## Small molecules in culture supernatant of Staphylococcus aureus USA300 grown in cation-adjusted Mueller-Hinton broth

Staphylococcus aureus USA300, a community-associated methicillin-resistant lineage, was grown in cation-adjusted Mueller-Hinton broth, the standard medium for antibiotic susceptibility testing. Culture supernatants were collected between 30 and 210 minutes, with and without the beta-lactam nafcillin, and analysed by reverse-phase LC-MS/MS. Compounds were named by matching fragment spectra to public libraries, and the list pools all times and treatments.

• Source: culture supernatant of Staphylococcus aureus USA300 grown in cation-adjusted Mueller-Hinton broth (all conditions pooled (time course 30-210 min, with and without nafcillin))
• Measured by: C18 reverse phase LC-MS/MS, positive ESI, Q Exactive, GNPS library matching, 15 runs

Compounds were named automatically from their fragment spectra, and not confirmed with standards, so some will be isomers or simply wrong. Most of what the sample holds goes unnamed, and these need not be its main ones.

Pyroglutamyl-Met: identified in 14 of 15 runs; Tyrosyl-proline: identified in 14 of 15 runs; Glycyl-Valine: identified in 12 of 15 runs; Gly-Tyr: identified in 10 of 15 runs; Valylproline: identified in 10 of 15 runs; Prolylprolyllysine: identified in 9 of 15 runs; cyclo(Tyr-Pro): identified in 8 of 15 runs; Thr-Phe: identified in 2 of 15 runs; Valylphenylalanine: identified in 2 of 15 runs.

The list consists almost entirely of small peptides and the diketopiperazine cyclo(Tyr-Pro). Mueller-Hinton broth contains beef extract and casein hydrolysate, so these peptides may partly come from the medium itself rather than from bacterial metabolism or proteolysis.